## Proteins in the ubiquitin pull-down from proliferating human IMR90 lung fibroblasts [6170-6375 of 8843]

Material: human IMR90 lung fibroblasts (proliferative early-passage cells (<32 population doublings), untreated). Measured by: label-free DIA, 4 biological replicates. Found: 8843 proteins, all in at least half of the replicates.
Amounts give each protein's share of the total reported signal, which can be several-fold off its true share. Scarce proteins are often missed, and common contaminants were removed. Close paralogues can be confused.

General transcription and DNA repair factor IIH helicase/translocase subunit XPB (ERCC3): 5.4 ppm; CD109 antigen (CD109): 5.4 ppm; Calpain-15 (CAPN15): 5.4 ppm; N-alpha-acetyltransferase 38, NatC auxiliary subunit (NAA38): 5.4 ppm; Serine/threonine-protein kinase 17B (STK17B): 5.4 ppm; Protein THEM6 (THEM6): 5.4 ppm; M-phase inducer phosphatase 2 (CDC25B): 5.4 ppm; Protein SYS1 homolog (SYS1): 5.4 ppm; Centrosomal protein of 128 kDa (CEP128): 5.4 ppm; Circadian locomoter output cycles protein kaput (CLOCK): 5.4 ppm; Formin-2 (FMN2): 5.4 ppm; CDK5 regulatory subunit-associated protein 2 (CDK5RAP2): 5.4 ppm; TNF receptor-associated factor 1 (TRAF1): 5.4 ppm; Protein MIS12 homolog (MIS12): 5.4 ppm; Selenocysteine-specific elongation factor (EEFSEC): 5.4 ppm; S phase cyclin A-associated protein in the endoplasmic reticulum (SCAPER): 5.4 ppm; Inositol hexakisphosphate kinase 1 (IP6K1): 5.3 ppm.
Translation initiation factor IF-3, mitochondrial (MTIF3): 5.3 ppm; Serine/threonine-protein kinase RIO3 (RIOK3): 5.3 ppm; Rhomboid-related protein 4 (RHBDD1): 5.3 ppm; Membrane-associated guanylate kinase, WW and PDZ domain-containing protein 3 (MAGI3): 5.3 ppm; B1 bradykinin receptor (BDKRB1): 5.3 ppm; Genetic suppressor element 1 (GSE1): 5.3 ppm; Integrator complex subunit 6 (INTS6): 5.3 ppm; Zinc finger HIT domain-containing protein 3 (ZNHIT3): 5.3 ppm; COX assembly mitochondrial protein homolog (CMC1): 5.3 ppm; Low-density lipoprotein receptor-related protein 6 (LRP6): 5.3 ppm; MHC class II regulatory factor RFX1 (RFX1): 5.3 ppm; Integrator complex assembly factor WDR73 (WDR73): 5.3 ppm; Phosphatidate cytidylyltransferase, mitochondrial (TAMM41): 5.3 ppm; Testis-specific Y-encoded-like protein 2 (TSPYL2): 5.3 ppm; Peptidyl-tRNA hydrolase (PTRH1): 5.3 ppm; Protein FAM8A1 (FAM8A1): 5.3 ppm; FGFR1 oncogene partner 2 (FGFR1OP2): 5.3 ppm.
Ubiquitin-associated protein 1 (UBAP1): 5.3 ppm; Aftiphilin (AFTPH): 5.3 ppm; Tumor necrosis factor alpha-induced protein 8 (TNFAIP8): 5.3 ppm; Breast cancer metastasis-suppressor 1 (BRMS1): 5.3 ppm; PI-PLC X domain-containing protein 1 (PLCXD1): 5.3 ppm; Glutathione-specific gamma-glutamylcyclotransferase 2 (CHAC2): 5.3 ppm; Menin (MEN1): 5.3 ppm; G1/S-specific cyclin-E2 (CCNE2): 5.3 ppm; Cullin-associated NEDD8-dissociated protein 2 (CAND2): 5.3 ppm; EKC/KEOPS complex subunit LAGE3 (LAGE3): 5.3 ppm; BCL2/adenovirus E1B 19 kDa protein-interacting protein 3-like (BNIP3L): 5.3 ppm; Ubiquinol-cytochrome-c reductase complex assembly factor 3 (UQCC3): 5.3 ppm; Protein YIPF1 (YIPF1): 5.2 ppm; Short transient receptor potential channel 4-associated protein (TRPC4AP): 5.2 ppm; R3H domain-containing protein 1 (R3HDM1): 5.2 ppm; Fidgetin-like protein 1 (FIGNL1): 5.2 ppm; Histone acetyltransferase KAT8 (KAT8): 5.2 ppm.
Receptor expression-enhancing protein 4 (REEP4): 5.2 ppm; GPI ethanolamine phosphate transferase 1 (PIGN): 5.2 ppm; Cyclin-T2 (CCNT2): 5.2 ppm; Protein FAN (NSMAF): 5.2 ppm; Protein O-mannose kinase (POMK): 5.2 ppm; Sodium-dependent multivitamin transporter (SLC5A6): 5.2 ppm; TNFAIP3-interacting protein 1 (TNIP1): 5.2 ppm; Ferredoxin-2, mitochondrial (FDX2): 5.2 ppm; Ribosomal protein S6 kinase beta-1 (RPS6KB1): 5.2 ppm; Tumor protein D53 (TPD52L1): 5.2 ppm; Membrane-associated tyrosine- and threonine-specific cdc2-inhibitory kinase (PKMYT1): 5.2 ppm; DET1- and DDB1-associated protein 1 (DDA1): 5.2 ppm; Natural resistance-associated macrophage protein 2 (SLC11A2): 5.2 ppm; StAR-related lipid transfer protein 3 (STARD3): 5.2 ppm; Migration and invasion enhancer 1 (MIEN1): 5.2 ppm; Selenoprotein H (SELENOH): 5.1 ppm; Receptor tyrosine-protein kinase erbB-2 (ERBB2): 5.1 ppm.
Dual specificity protein phosphatase 1 (DUSP1): 5.1 ppm; Guided entry of tail-anchored proteins factor CAMLG (CAMLG): 5.1 ppm; AT-rich interactive domain-containing protein 2 (ARID2): 5.1 ppm; Splicing factor Cactin (CACTIN): 5.1 ppm; E3 ubiquitin-protein ligase RNF185 (RNF185): 5.1 ppm; Ras GTPase-activating protein 4 (RASA4): 5.1 ppm; Zinc finger MYND domain-containing protein 11 (ZMYND11): 5.1 ppm; Gem-associated protein 8 (GEMIN8): 5.1 ppm; GPI-N-acetylgalactosamine transferase PGAP4 (PGAP4): 5.1 ppm; Zinc finger protein 580 (ZNF580): 5.1 ppm; PX domain-containing protein 1 (PXDC1): 5.1 ppm; Elongator complex protein 4 (ELP4): 5.1 ppm; Sodium-dependent phosphate transporter 2 (SLC20A2): 5.1 ppm; C2 domain-containing protein 5 (C2CD5): 5.1 ppm; Methyl-CpG-binding domain protein 1 (MBD1): 5.1 ppm; N-acylneuraminate-9-phosphatase (NANP): 5.1 ppm; E3 ubiquitin-protein ligase RLIM (RLIM): 5.1 ppm.
Integral membrane protein GPR180 (GPR180): 5 ppm; R3H domain-containing protein 4 (R3HDM4): 5 ppm; Transcription initiation factor TFIID subunit 6 (TAF6): 5 ppm; Membrane-associated guanylate kinase, WW and PDZ domain-containing protein 2 (MAGI2): 5 ppm; tRNA (cytosine(72)-C(5))-methyltransferase NSUN6 (NSUN6): 5 ppm; Acyl-CoA dehydrogenase family member 11 (ACAD11): 5 ppm; DNA-directed RNA polymerase II subunit RPB9 (POLR2I): 5 ppm; Signal peptidase complex catalytic subunit SEC11C (SEC11C): 5 ppm; Sialate O-acetylesterase (SIAE): 5 ppm; GTP-binding protein 8 (GTPBP8): 5 ppm; DNA ligase 4 (LIG4): 5 ppm; DnaJ homolog subfamily C member 25 (DNAJC25): 5 ppm; ER degradation-enhancing alpha-mannosidase-like protein 2 (EDEM2): 5 ppm; Rho GTPase-activating protein 24 (ARHGAP24): 5 ppm; Archaemetzincin-2 (AMZ2): 5 ppm; Zinc finger protein 445 (ZNF445): 5 ppm; Zinc finger FYVE domain-containing protein 9 (ZFYVE9): 5 ppm.
E3 ubiquitin ligase RNF121 (RNF121): 5 ppm; Tyrosine-protein kinase ABL2 (ABL2): 5 ppm; Protein salvador homolog 1 (SAV1): 5 ppm; Transmembrane protein 44 (TMEM44): 5 ppm; Magnesium transporter MRS2 homolog, mitochondrial (MRS2): 5 ppm; Coordinator of PRMT5 and differentiation stimulator (COPRS): 5 ppm; Myb/SANT-like DNA-binding domain-containing protein 2 (MSANTD2): 5 ppm; Phosphatidylinositol-3,5-bisphosphate 3-phosphatase MTMR3 (MTMR3): 5 ppm; Sorting nexin-15 (SNX15): 4.9 ppm; WD repeat domain phosphoinositide-interacting protein 4 (WDR45): 4.9 ppm; HCLS1-associated protein X-1 (HAX1): 4.9 ppm; Guanine nucleotide-binding protein subunit beta-like protein 1 (GNB1L): 4.9 ppm; Multiple myeloma tumor-associated protein 2 (MMTAG2): 4.9 ppm; 5'-AMP-activated protein kinase subunit gamma-2 (PRKAG2): 4.9 ppm; Vesicle-associated membrane protein 5 (VAMP5): 4.9 ppm; Leucine-rich repeat and calponin homology domain-containing protein 2 (LRCH2): 4.9 ppm; Putative nascent polypeptide-associated complex subunit alpha-like protein (NACA4P): 4.9 ppm.
Putative hydroxypyruvate isomerase (HYI): 4.9 ppm; Upstream stimulatory factor 2 (USF2): 4.9 ppm; Serine protease 23 (PRSS23): 4.9 ppm; Corepressor interacting with RBPJ 1 (CIR1): 4.9 ppm; ATP-binding cassette sub-family D member 1 (ABCD1): 4.9 ppm; HEAT repeat-containing protein 6 (HEATR6): 4.9 ppm; Phosphatidate phosphatase LPIN2 (LPIN2): 4.9 ppm; Deubiquitinase DESI2 (DESI2): 4.9 ppm; Claudin-1 (CLDN1): 4.9 ppm; ETS domain-containing transcription factor ERF (ERF): 4.9 ppm; Serine protease FAM111A (FAM111A): 4.9 ppm; C-type lectin domain containing 16A (CLEC16A): 4.9 ppm; Pogo transposable element with KRAB domain (POGK): 4.9 ppm; AP-5 complex subunit zeta-1 (AP5Z1): 4.8 ppm; GPN-loop GTPase 3 (GPN3): 4.8 ppm; COX assembly mitochondrial protein 2 homolog (CMC2): 4.8 ppm; MHC class I polypeptide-related sequence A (MICA): 4.8 ppm.
DIS3-like exonuclease 1 (DIS3L): 4.8 ppm; E3 ubiquitin-protein transferase RMND5A (RMND5A): 4.8 ppm; Cyanocobalamin reductase / alkylcobalamin dealkylase (MMACHC): 4.8 ppm; LYR motif-containing protein 2 (LYRM2): 4.8 ppm; Mitochondrial import inner membrane translocase subunit Tim10 (TIMM10): 4.8 ppm; G1/S-specific cyclin-D3 (CCND3): 4.8 ppm; Beta-1,4-glucuronyltransferase 1 (B4GAT1): 4.8 ppm; Leucine-rich repeat-containing protein 42 (LRRC42): 4.8 ppm; F-box/LRR-repeat protein 15 (FBXL15): 4.8 ppm; Mediator of RNA polymerase II transcription subunit 29 (MED29): 4.8 ppm; PHD finger protein 1 (PHF1): 4.8 ppm; Mitogen-activated protein kinase 7 (MAPK7): 4.8 ppm; Breast cancer type 1 susceptibility protein (BRCA1): 4.8 ppm; Runt-related transcription factor 2 (RUNX2): 4.8 ppm; Transcriptional adapter 3 (TADA3): 4.8 ppm; F-box only protein 38 (FBXO38): 4.8 ppm; Rap guanine nucleotide exchange factor 1 (RAPGEF1): 4.7 ppm.
Transcription factor ETV6 (ETV6): 4.7 ppm; NF-X1-type zinc finger protein NFXL1 (NFXL1): 4.7 ppm; Cytosolic carboxypeptidase 1 (AGTPBP1): 4.7 ppm; Dedicator of cytokinesis protein 4 (DOCK4): 4.7 ppm; Guanine nucleotide exchange protein SMCR8 (SMCR8): 4.7 ppm; Zinc finger and BTB domain-containing protein 11 (ZBTB11): 4.7 ppm; Nucleic acid dioxygenase ALKBH1 (ALKBH1): 4.7 ppm; Transmembrane protein 168 (TMEM168): 4.7 ppm; Plakophilin-4 (PKP4): 4.7 ppm; E3 ubiquitin-protein ligase Hakai (CBLL1): 4.7 ppm; Protein fem-1 homolog B (FEM1B): 4.7 ppm; Granule associated Rac and RHOG effector protein 1 (GARRE1): 4.7 ppm; Nucleolar and spindle-associated protein 1 (NUSAP1): 4.7 ppm; Sodium/myo-inositol cotransporter (SLC5A3): 4.7 ppm; Mediator of RNA polymerase II transcription subunit 22 (MED22): 4.7 ppm; Fas-activated serine/threonine kinase (FASTK): 4.7 ppm; Alpha-aminoadipic semialdehyde synthase, mitochondrial (AASS): 4.7 ppm.
DDB1- and CUL4-associated factor 15 (DCAF15): 4.7 ppm; 3'-5' exoribonuclease HELZ2 (HELZ2): 4.7 ppm; Pre-mRNA cleavage complex 2 protein Pcf11 (PCF11): 4.7 ppm; GTP-binding protein 2 (GTPBP2): 4.7 ppm; NAD kinase (NADK): 4.7 ppm; ATP-dependent DNA helicase DDX31 (DDX31): 4.6 ppm; HIRA-interacting protein 3 (HIRIP3): 4.6 ppm; Pyruvate kinase PKLR (PKLR): 4.6 ppm; Histone lysine demethylase PHF8 (PHF8): 4.6 ppm; Splicing factor YJU2 (YJU2): 4.6 ppm; NAD-dependent protein deacetylase sirtuin-3, mitochondrial (SIRT3): 4.6 ppm; DNA-directed RNA polymerase II subunit GRINL1A (POLR2M): 4.6 ppm; KxDL motif-containing protein 1 (KXD1): 4.6 ppm; Cytochrome c oxidase assembly protein COX18, mitochondrial (COX18): 4.6 ppm; Phosphofurin acidic cluster sorting protein 2 (PACS2): 4.6 ppm; General transcription factor IIH subunit 3 (GTF2H3): 4.6 ppm; Small integral membrane protein 13 (SMIM13): 4.6 ppm.
Nuclear receptor-binding factor 2 (NRBF2): 4.6 ppm; NF-kappa-B inhibitor alpha (NFKBIA): 4.6 ppm; Dual specificity protein phosphatase 23 (DUSP23): 4.6 ppm; Solute carrier family 2, facilitated glucose transporter member 10 (SLC2A10): 4.6 ppm; G patch domain-containing protein 8 (GPATCH8): 4.6 ppm; Proline/serine-rich coiled-coil protein 1 (PSRC1): 4.6 ppm; Cleavage and polyadenylation specificity factor subunit 4 (CPSF4): 4.6 ppm; Rab9 effector protein with kelch motifs (RABEPK): 4.6 ppm; Zinc finger MYM-type protein 1 (ZMYM1): 4.6 ppm; Tectonin beta-propeller repeat-containing protein 1 (TECPR1): 4.6 ppm; Regulator of microtubule dynamics protein 2 (RMDN2): 4.6 ppm; Methionine--tRNA ligase, mitochondrial (MARS2): 4.6 ppm; Ran guanine nucleotide release factor (RANGRF): 4.6 ppm; UPF0711 protein C18orf21 (C18orf21): 4.6 ppm; Chondroitin sulfate N-acetylgalactosaminyltransferase 2 (CSGALNACT2): 4.6 ppm; Zinc finger HIT domain-containing protein 2 (ZNHIT2): 4.6 ppm; cAMP-regulated phosphoprotein 19 (ARPP19): 4.5 ppm.
DDB1- and CUL4-associated factor 10 (DCAF10): 4.5 ppm; Ganglioside-induced differentiation-associated protein 1 (GDAP1): 4.5 ppm.